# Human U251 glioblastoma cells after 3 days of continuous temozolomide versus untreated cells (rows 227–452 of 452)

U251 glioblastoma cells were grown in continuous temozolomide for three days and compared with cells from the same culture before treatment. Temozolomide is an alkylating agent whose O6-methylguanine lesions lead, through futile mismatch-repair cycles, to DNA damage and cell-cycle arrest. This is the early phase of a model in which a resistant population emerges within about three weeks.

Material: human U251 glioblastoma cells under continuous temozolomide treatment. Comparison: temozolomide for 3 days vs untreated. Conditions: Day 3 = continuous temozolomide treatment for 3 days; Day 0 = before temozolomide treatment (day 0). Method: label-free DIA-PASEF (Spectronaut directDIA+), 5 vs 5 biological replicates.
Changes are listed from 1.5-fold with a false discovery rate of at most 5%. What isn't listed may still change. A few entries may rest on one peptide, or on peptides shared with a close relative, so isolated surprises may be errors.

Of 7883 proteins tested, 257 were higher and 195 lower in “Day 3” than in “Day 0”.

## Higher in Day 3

| gene | accession | protein | fold change | same direction in |
| --- | --- | --- | --- | --- |
| RBM48 | Q5RL73 | RNA-binding protein 48 | 1.8x | 5/5 |
| RBFA | Q8N0V3 | Putative ribosome-binding factor A, mitochondrial | 1.8x | 5/5 |
| HEBP1 | Q9NRV9 | Heme-binding protein 1 | 1.7x | 5/5 |
| STIM1 | Q13586 | Stromal interaction molecule 1 | 1.7x | 5/5 |
| ITGB3BP | Q13352 | Centromere protein R | 1.7x | 5/5 |
| TCIRG1 | Q13488 | V-type proton ATPase 116 kDa subunit a 3 | 1.7x | 5/5 |
| CNRIP1 | Q96F85 | CB1 cannabinoid receptor-interacting protein 1 | 1.7x | 5/5 |
| ASMTL | O95671 | Probable bifunctional dTTP/UTP pyrophosphatase/methyltransferase protein | 1.7x | 5/5 |
| HOOK2 | Q96ED9 | Protein Hook homolog 2 | 1.7x | 5/5 |
| NFKB2 | Q00653 | Nuclear factor NF-kappa-B p100 subunit | 1.7x | 5/5 |
| NANS | Q9NR45 | N-acetylneuraminate-9-phosphate synthase | 1.7x | 5/5 |
| CALCOCO2 | Q13137 | Calcium-binding and coiled-coil domain-containing protein 2 | 1.7x | 5/5 |
| TOP2A | P11388 | DNA topoisomerase 2-alpha | 1.7x | 5/5 |
| HLA-C | P10321 | HLA class I histocompatibility antigen, C alpha chain | 1.7x | 5/5 |
| KIF11 | P52732 | Kinesin-like protein KIF11 | 1.7x | 5/5 |
| TNPO2 | O14787 | Transportin-2 | 1.7x | 5/5 |
| ASF1B | Q9NVP2 | Histone chaperone ASF1B | 1.7x | 5/5 |
| ALOX5 | P09917 | Polyunsaturated fatty acid 5-lipoxygenase | 1.7x | 5/5 |
| BRCA1 | P38398 | Breast cancer type 1 susceptibility protein | 1.7x | 5/5 |
| RAB6B | Q9NRW1 | Ras-related protein Rab-6B | 1.7x | 5/5 |
| CTSH | P09668 | Pro-cathepsin H | 1.7x | 5/5 |
| ARSA | P15289 | Arylsulfatase A | 1.7x | 5/5 |
| ACAP3 | Q96P50 | Arf-GAP with coiled-coil, ANK repeat and PH domain-containing protein 3 | 1.7x | 4/4 |
| MTX3 | Q5HYI7 | Metaxin-3 | 1.7x | 5/5 |
| SLC67A1 | Q96BI1 | Solute carrier family 67 member A1 | 1.7x | 5/5 |
| PLEKHO2 | Q8TD55 | Pleckstrin homology domain-containing family O member 2 | 1.7x | 5/5 |
| P2RX4 | Q99571 | P2X purinoceptor 4 | 1.7x | 5/5 |
| TOP1MT | Q969P6 | DNA topoisomerase I, mitochondrial | 1.7x | 5/5 |
| MFSD14B | Q5SR56 | Hippocampus abundant transcript-like protein 1 | 1.7x | 5/5 |
| LMBRD2 | Q68DH5 | G-protein coupled receptor-associated protein LMBRD2 | 1.7x | 5/5 |
| HLA-H | P01893 | Putative HLA class I histocompatibility antigen, alpha chain H | 1.7x | 5/5 |
| TSPYL2 | Q9H2G4 | Testis-specific Y-encoded-like protein 2 | 1.7x | 5/5 |
| DGKA | P23743 | Diacylglycerol kinase alpha | 1.7x | 5/5 |
| LPP | Q93052 | Lipoma-preferred partner | 1.7x | 5/5 |
| CPEB4 | Q17RY0 | Cytoplasmic polyadenylation element-binding protein 4 | 1.7x | 5/5 |
| KIF18B | Q86Y91 | Kinesin-like protein KIF18B | 1.7x | 5/5 |
| FRMD8 | Q9BZ67 | FERM domain-containing protein 8 | 1.7x | 5/5 |
| SLC39A1 | Q9NY26 | Zinc transporter ZIP1 | 1.7x | 5/5 |
| MEX3A | A1L020 | RNA-binding protein MEX3A | 1.7x | 5/5 |
| BRI3BP | Q8WY22 | BRI3-binding protein | 1.7x | 5/5 |
| POLD3 | Q15054 | DNA polymerase delta subunit 3 | 1.7x | 5/5 |
| TUBB4A | P04350 | Tubulin beta-4A chain | 1.7x | 5/5 |
| ZFYVE19 | Q96K21 | Abscission/NoCut checkpoint regulator | 1.7x | 5/5 |
| F11R | Q9Y624 | Junctional adhesion molecule A | 1.7x | 5/5 |
| ITGA7 | Q13683 | Integrin alpha-7 | 1.7x | 5/5 |
| DOCK6 | Q96HP0 | Dedicator of cytokinesis protein 6 | 1.7x | 5/5 |
| KIFC1 | Q9BW19 | Kinesin-like protein KIFC1 | 1.6x | 5/5 |
| C19orf47 | Q8N9M1 | Uncharacterized protein C19orf47 | 1.6x | 5/5 |
| CSNK1G1 | Q9HCP0 | Casein kinase I isoform gamma-1 | 1.6x | 5/5 |
| CEP78 | Q5JTW2 | Centrosomal protein of 78 kDa | 1.6x | 5/5 |
| CMTM6 | Q9NX76 | CKLF-like MARVEL transmembrane domain-containing protein 6 | 1.6x | 5/5 |
| PALM2AKAP2 | Q9Y2D5 | PALM2-AKAP2 fusion protein | 1.6x | 5/5 |
| GTPBP2 | Q9BX10 | GTP-binding protein 2 | 1.6x | 5/5 |
| MPP2 | Q14168 | MAGUK p55 subfamily member 2 | 1.6x | 5/5 |
| KIAA1191 | Q96A73 | Putative monooxygenase p33MONOX | 1.6x | 5/5 |
| BCAM | P50895 | Basal cell adhesion molecule | 1.6x | 5/5 |
| PDLIM7 | Q9NR12 | PDZ and LIM domain protein 7 | 1.6x | 5/5 |
| BPHL | Q86WA6 | Serine hydrolase BPHL | 1.6x | 5/5 |
| ZBTB4 | Q9P1Z0 | Zinc finger and BTB domain-containing protein 4 | 1.6x | 5/5 |
| IFIT3 | O14879 | Interferon-induced protein with tetratricopeptide repeats 3 | 1.6x | 5/5 |
| MYL1/MYL3 | P05976 | Myosin light chain 1/3, skeletal muscle isoform | 1.6x | 5/5 |
| GTF2IRD1 | Q9UHL9 | General transcription factor II-I repeat domain-containing protein 1 | 1.6x | 4/4 |
| PDLIM3 | Q53GG5 | PDZ and LIM domain protein 3 | 1.6x | 5/5 |
| DBF4 | Q9UBU7 | Protein DBF4 homolog A | 1.6x | 5/5 |
| SDSL | Q96GA7 | Serine dehydratase-like | 1.6x | 5/5 |
| MYO1D | O94832 | Unconventional myosin-Id | 1.6x | 5/5 |
| RNASEL | Q05823 | 2-5A-dependent ribonuclease | 1.6x | 5/5 |
| SLC12A4 | Q9UP95 | Solute carrier family 12 member 4 | 1.6x | 5/5 |
| ANLN | Q9NQW6 | Anillin | 1.6x | 5/5 |
| CYP2U1 | Q7Z449 | Cytochrome P450 2U1 | 1.6x | 5/5 |
| LIMK2 | P53671 | LIM domain kinase 2 | 1.6x | 5/5 |
| IGSF8 | Q969P0 | Immunoglobulin superfamily member 8 | 1.6x | 5/5 |
| CCDC9 | Q9Y3X0 | Coiled-coil domain-containing protein 9 | 1.6x | 5/5 |
| RAB2B | Q8WUD1 | Ras-related protein Rab-2B | 1.6x | 5/5 |
| MAPRE3 | Q9UPY8 | Microtubule-associated protein RP/EB family member 3 | 1.6x | 5/5 |
| DSN1 | Q9H410 | Kinetochore-associated protein DSN1 homolog | 1.6x | 5/5 |
| CCNB1 | P14635 | G2/mitotic-specific cyclin-B1 | 1.6x | 5/5 |
| FCHSD1 | Q86WN1 | F-BAR and double SH3 domains protein 1 | 1.6x | 5/5 |
| GPSM1 | Q86YR5 | G-protein-signaling modulator 1 | 1.6x | 5/5 |
| EHD2 | Q9NZN4 | EH domain-containing protein 2 | 1.6x | 5/5 |
| CHTF8 | P0CG13 | Chromosome transmission fidelity protein 8 homolog | 1.6x | 5/5 |
| FKRP | Q9H9S5 | Ribitol 5-phosphate transferase FKRP | 1.6x | 5/5 |
| ZDHHC14 | Q8IZN3 | Palmitoyltransferase ZDHHC14 | 1.6x | 5/5 |
| FSD1 | Q9BTV5 | Fibronectin type III and SPRY domain-containing protein 1 | 1.6x | 5/5 |
| CDH11 | P55287 | Cadherin-11 | 1.6x | 5/5 |
| HAX1 | O00165 | HCLS1-associated protein X-1 | 1.6x | 5/5 |
| NSL1 | Q96IY1 | Kinetochore-associated protein NSL1 homolog | 1.6x | 5/5 |
| ACAD10 | Q6JQN1 | Acyl-CoA dehydrogenase family member 10 | 1.6x | 5/5 |
| EFR3B | Q9Y2G0 | Protein EFR3 homolog B | 1.6x | 5/5 |
| REEP2 | Q9BRK0 | Receptor expression-enhancing protein 2 | 1.6x | 5/5 |
| TPCN1 | Q9ULQ1 | Two pore channel protein 1 | 1.6x | 5/5 |
| CDCA3 | Q99618 | Cell division cycle-associated protein 3 | 1.6x | 5/5 |
| WDR76 | Q9H967 | WD repeat-containing protein 76 | 1.6x | 5/5 |
| N4BP2L2 | Q92802 | NEDD4-binding protein 2-like 2 | 1.6x | 5/5 |
| CISD1 | Q9NZ45 | CDGSH iron-sulfur domain-containing protein 1 | 1.6x | 5/5 |
| MCU | Q8NE86 | Calcium uniporter protein, mitochondrial | 1.6x | 5/5 |
| TRPM4 | Q8TD43 | Transient receptor potential cation channel subfamily M member 4 | 1.6x | 5/5 |
| PPP2R3C | Q969Q6 | Serine/threonine-protein phosphatase 2A regulatory subunit B'' subunit gamma | 1.6x | 5/5 |
| NOPCHAP1 | Q8N5I9 | NOP protein chaperone 1 | 1.6x | 5/5 |
| CYSTM1 | Q9H1C7 | Cysteine-rich and transmembrane domain-containing protein 1 | 1.5x | 5/5 |
| TCEAL6/TCEAL3 | Q6IPX3 | Transcription elongation factor A protein-like 6 | 1.5x | 5/5 |
| RUSC1 | Q9BVN2 | AP-4 complex accessory subunit RUSC1 | 1.5x | 5/5 |
| SERPINH1 | P50454 | Serpin H1 | 1.5x | 5/5 |
| WWOX | Q9NZC7 | WW domain-containing oxidoreductase | 1.5x | 5/5 |
| ZRSR2 | Q15696 | U2 small nuclear ribonucleoprotein auxiliary factor 35 kDa subunit-related protein 2 | 1.5x | 5/5 |
| PIMREG | Q9BSJ6 | Protein PIMREG | 1.5x | 5/5 |
| BRIP1 | Q9BX63 | Fanconi anemia group J protein | 1.5x | 5/5 |
| SLC25A19 | Q9HC21 | Mitochondrial thiamine pyrophosphate carrier | 1.5x | 5/5 |
| DHRS3 | O75911 | Short-chain dehydrogenase/reductase 3 | 1.5x | 5/5 |
| ITPKA | P23677 | Inositol-trisphosphate 3-kinase A | 1.5x | 5/5 |
| TRMU | O75648 | Mitochondrial tRNA-specific 2-thiouridylase 1 | 1.5x | 5/5 |
| DSCC1 | Q9BVC3 | Sister chromatid cohesion protein DCC1 | 1.5x | 5/5 |
| STXBP1 | P61764 | Syntaxin-binding protein 1 | 1.5x | 5/5 |
| LIG1 | P18858 | DNA ligase 1 | 1.5x | 5/5 |
| RPA2 | P15927 | Replication protein A 32 kDa subunit | 1.5x | 5/5 |
| KIF24 | Q5T7B8 | Kinesin-like protein KIF24 | 1.5x | 5/5 |
| PALMD | Q9NP74 | Palmdelphin | 1.5x | 5/5 |
| CA2 | P00918 | Carbonic anhydrase 2 | 1.5x | 5/5 |
| POLD2 | P49005 | DNA polymerase delta subunit 2 | 1.5x | 5/5 |
| GNB5 | O14775 | Guanine nucleotide-binding protein subunit beta-5 | 1.5x | 5/5 |
| FBLIM1 | Q8WUP2 | Filamin-binding LIM protein 1 | 1.5x | 5/5 |
| NEDD4 | P46934 | E3 ubiquitin-protein ligase NEDD4 | 1.5x | 5/5 |
| HSCB | Q8IWL3 | Iron-sulfur cluster co-chaperone protein HscB | 1.5x | 5/5 |
| HLA-F | P30511 | HLA class I histocompatibility antigen, alpha chain F | 1.5x | 5/5 |
| FAM107B | Q9H098 | Protein FAM107B | 1.5x | 5/5 |
| SDK1 | Q7Z5N4 | Protein sidekick-1 | 1.5x | 5/5 |
| SLC2A4RG | Q9NR83 | SLC2A4 regulator | 1.5x | 5/5 |
| FKBP5 | Q13451 | Peptidyl-prolyl cis-trans isomerase FKBP5 | 1.5x | 5/5 |
| DHTKD1 | Q96HY7 | 2-oxoadipate dehydrogenase complex component E1 | 1.5x | 5/5 |
| TBC1D10A | Q9BXI6 | TBC1 domain family member 10A | 1.5x | 5/5 |
| MON1B | Q7L1V2 | Vacuolar fusion protein MON1 homolog B | 1.5x | 5/5 |
| LARP6 | Q9BRS8 | La-related protein 6 | 1.5x | 5/5 |
| CLSPN | Q9HAW4 | Claspin | 1.5x | 5/5 |
| CCDC90B | Q9GZT6 | Coiled-coil domain-containing protein 90B, mitochondrial | 1.5x | 5/5 |
| ENKD1 | Q9H0I2 | Enkurin domain-containing protein 1 | 1.5x | 5/5 |
| SDCBP | O00560 | Syntenin-1 | 1.5x | 5/5 |
| CENPU | Q71F23 | Centromere protein U | 1.5x | 5/5 |
| TRIOBP | Q9H2D6 | TRIO and F-actin-binding protein | 1.5x | 5/5 |
| BLM | P54132 | RecQ-like DNA helicase BLM | 1.5x | 5/5 |
| SH3GL2 | Q99962 | Endophilin-A1 | 1.5x | 5/5 |
| DIAPH3 | Q9NSV4 | Protein diaphanous homolog 3 | 1.5x | 5/5 |
| FOXM1 | Q08050 | Forkhead box protein M1 | 1.5x | 5/5 |
| RRM2B | Q7LG56 | Ribonucleoside-diphosphate reductase subunit M2 B | 1.5x | 5/5 |
| IDUA | P35475 | Alpha-L-iduronidase | 1.5x | 4/5 |

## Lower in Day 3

| gene | protein id | protein name | fold change | same direction in |
| --- | --- | --- | --- | --- |
| STXBP4 | Q6ZWJ1 | Syntaxin-binding protein 4 | 1.6x | 5/5 |
| STAT3 | P40763 | Signal transducer and activator of transcription 3 | 1.6x | 5/5 |
| RSBN1 | Q5VWQ0 | Lysine-specific demethylase 9 | 1.6x | 5/5 |
| NID1 | P14543 | Nidogen-1 | 1.6x | 5/5 |
| IREB2 | P48200 | Iron-responsive element-binding protein 2 | 1.6x | 5/5 |
| ITGB8 | P26012 | Integrin beta-8 | 1.6x | 5/5 |
| YIF1A | O95070 | Protein YIF1A | 1.6x | 5/5 |
| SLFN12 | Q8IYM2 | Ribonuclease SLFN12 | 1.6x | 5/5 |
| FGFR1 | P11362 | Fibroblast growth factor receptor 1 | 1.6x | 3/3 |
| ELP3 | Q9H9T3 | Elongator complex protein 3 | 1.6x | 5/5 |
| DERL1 | Q9BUN8 | Derlin-1 | 1.6x | 4/5 |
| GEMIN8 | Q9NWZ8 | Gem-associated protein 8 | 1.6x | 5/5 |
| ITGB4 | P16144 | Integrin beta-4 | 1.6x | 5/5 |
| STK25 | O00506 | Serine/threonine-protein kinase 25 | 1.6x | 5/5 |
| GALNT7 | Q86SF2 | N-acetylgalactosaminyltransferase 7 | 1.6x | 5/5 |
| ARL4A | P40617 | ADP-ribosylation factor-like protein 4A | 1.6x | 5/5 |
| RCHY1 | Q96PM5 | RING finger and CHY zinc finger domain-containing protein 1 | 1.6x | 5/5 |
| SMARCAL1 | Q9NZC9 | SWI/SNF-related matrix-associated actin-dependent regulator of chromatin subfamily A-like protein 1 | 1.6x | 5/5 |
| DCBLD2 | Q96PD2 | Discoidin, CUB and LCCL domain-containing protein 2 | 1.6x | 5/5 |
| ZNF639 | Q9UID6 | Zinc finger protein 639 | 1.6x | 5/5 |
| TSR3 | Q9UJK0 | 18S rRNA aminocarboxypropyltransferase | 1.6x | 5/5 |
| RAPGEF1 | Q13905 | Rap guanine nucleotide exchange factor 1 | 1.6x | 5/5 |
| MANSC1 | Q9H8J5 | MANSC domain-containing protein 1 | 1.6x | 5/5 |
| UBR2 | Q8IWV8 | E3 ubiquitin-protein ligase UBR2 | 1.6x | 5/5 |
| RABGGTB | P53611 | Geranylgeranyl transferase type-2 subunit beta | 1.6x | 5/5 |
| LIPA | P38571 | Lysosomal acid lipase/cholesteryl ester hydrolase | 1.6x | 5/5 |
| CHMP2B | Q9UQN3 | Charged multivesicular body protein 2b | 1.6x | 5/5 |
| H1-2 | P16403 | Histone H1.2 | 1.6x | 5/5 |
| VEZF1 | Q14119 | Vascular endothelial zinc finger 1 | 1.6x | 5/5 |
| TRPC4AP | Q8TEL6 | Short transient receptor potential channel 4-associated protein | 1.6x | 5/5 |
| C15orf40 | Q8WUR7 | UPF0235 protein C15orf40 | 1.6x | 5/5 |
| SULF2 | Q8IWU5 | Extracellular sulfatase Sulf-2 | 1.6x | 5/5 |
| CXADR | P78310 | Coxsackievirus and adenovirus receptor | 1.6x | 5/5 |
| RPS6KA5 | O75582 | Ribosomal protein S6 kinase alpha-5 | 1.6x | 5/5 |
| HSPG2 | P98160 | Basement membrane-specific heparan sulfate proteoglycan core protein | 1.6x | 5/5 |
| TLK1 | Q9UKI8 | Serine/threonine-protein kinase tousled-like 1 | 1.6x | 5/5 |
| SEMA3C | Q99985 | Semaphorin-3C | 1.6x | 5/5 |
| GLT8D1 | Q68CQ7 | Glycosyltransferase 8 domain-containing protein 1 | 1.6x | 5/5 |
| FAU | P62861 | Ubiquitin-like FUBI-ribosomal protein eS30 fusion protein | 1.6x | 4/5 |
| MTSS2 | Q765P7 | Protein MTSS 2 | 1.6x | 5/5 |
| EMC9 | Q9Y3B6 | ER membrane protein complex subunit 9 | 1.6x | 4/4 |
| PDK1 | Q15118 | [Pyruvate dehydrogenase (acetyl-transferring)] kinase isozyme 1, mitochondrial | 1.6x | 5/5 |
| AGRN | O00468 | Agrin | 1.6x | 5/5 |
| CELSR2 | Q9HCU4 | Cadherin EGF LAG seven-pass G-type receptor 2 | 1.6x | 5/5 |
| TMF1 | P82094 | TATA element modulatory factor | 1.6x | 5/5 |
| HMGCR | P04035 | 3-hydroxy-3-methylglutaryl-coenzyme A reductase | 1.6x | 4/4 |
| BPNT2 | Q9NX62 | Golgi-resident adenosine 3',5'-bisphosphate 3'-phosphatase | 1.6x | 5/5 |
| GLG1 | Q92896 | Golgi apparatus protein 1 | 1.6x | 5/5 |
| SOX5 | P35711 | Transcription factor SOX-5 | 1.6x | 5/5 |
| KLHL12 | Q53G59 | Kelch-like protein 12 | 1.6x | 5/5 |
| KEAP1 | Q14145 | Kelch-like ECH-associated protein 1 | 1.6x | 5/5 |
| RPAP2 | Q8IXW5 | Putative RNA polymerase II subunit B1 CTD phosphatase RPAP2 | 1.6x | 5/5 |
| CAPS | Q13938 | Calcyphosin | 1.6x | 5/5 |
| HECTD1 | Q9ULT8 | E3 ubiquitin-protein ligase HECTD1 | 1.6x | 5/5 |
| CLNS1A | P54105 | Methylosome subunit pICln | 1.6x | 5/5 |
| COL18A1 | P39060 | Collagen alpha-1(XVIII) chain | 1.5x | 5/5 |
| WDR43 | Q15061 | WD repeat-containing protein 43 | 1.5x | 5/5 |
| ZNF609 | O15014 | Zinc finger protein 609 | 1.5x | 5/5 |
| PTOV1 | Q86YD1 | Prostate tumor-overexpressed gene 1 protein | 1.5x | 5/5 |
| CHURC1 | Q8WUH1 | Protein Churchill | 1.5x | 5/5 |
| USP1 | O94782 | Ubiquitin carboxyl-terminal hydrolase 1 | 1.5x | 5/5 |
| SESN3 | P58005 | Sestrin-3 | 1.5x | 5/5 |
| TGS1 | Q96RS0 | Trimethylguanosine synthase | 1.5x | 5/5 |
| HDAC3 | O15379 | Histone deacetylase 3 | 1.5x | 5/5 |
| CAPN6 | Q9Y6Q1 | Calpain-6 | 1.5x | 4/4 |
| FAM20B | O75063 | Glycosaminoglycan xylosylkinase | 1.5x | 5/5 |
| P4HA2 | O15460 | Prolyl 4-hydroxylase subunit alpha-2 | 1.5x | 5/5 |
| NOL7 | Q9UMY1 | U3 small nucleolar RNA-associated protein NOL7 | 1.5x | 5/5 |
| FAM3C | Q92520 | Protein FAM3C | 1.5x | 5/5 |
| METAP2 | P50579 | Methionine aminopeptidase 2 | 1.5x | 5/5 |
| KDM4C | Q9H3R0 | Lysine-specific demethylase 4C | 1.5x | 5/5 |
| BTF3 | P20290 | Transcription factor BTF3 | 1.5x | 5/5 |
| TSPAN14 | Q8NG11 | Tetraspanin-14 | 1.5x | 5/5 |
| ADAM9 | Q13443 | Disintegrin and metalloproteinase domain-containing protein 9 | 1.5x | 5/5 |
| COX18 | Q8N8Q8 | Cytochrome c oxidase assembly protein COX18, mitochondrial | 1.5x | 5/5 |
| FEM1B | Q9UK73 | Protein fem-1 homolog B | 1.5x | 5/5 |
| PHF20L1 | A8MW92 | PHD finger protein 20-like protein 1 | 1.5x | 5/5 |
| PLXNB3 | Q9ULL4 | Plexin-B3 | 1.5x | 5/5 |
| HK2 | P52789 | Hexokinase-2 | 1.5x | 5/5 |
| TXNDC15 | Q96J42 | Thioredoxin domain-containing protein 15 | 1.5x | 5/5 |
| RNF139 | Q8WU17 | E3 ubiquitin-protein ligase RNF139 | 1.5x | 3/3 |
| MYORG | Q6NSJ0 | Myogenesis-regulating glycosidase | 1.5x | 5/5 |